PF3D7_1319700, Protein phosphatase PP2A regulatory subunit A, putative, Plasmodium falciparum [Q8IEB9]

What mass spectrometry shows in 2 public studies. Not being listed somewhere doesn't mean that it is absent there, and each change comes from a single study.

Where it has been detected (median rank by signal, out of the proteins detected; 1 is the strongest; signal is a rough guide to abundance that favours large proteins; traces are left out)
• stage V gametocytes — #1500 of 2300 (1 study)
• cultured cells — #2600 of 4100 (1 study)
• gametocytes — #3200 of 4700 (1 study)

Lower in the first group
• Plasmodium falciparum gametocytes in cultured human red blood cells; GD1 knockout vs wild type, day 3: 1.9x (n=5)
• Plasmodium falciparum gametocytes in cultured human red blood cells; GD1 knockout vs wild type, day 5: 1.7x (n=5)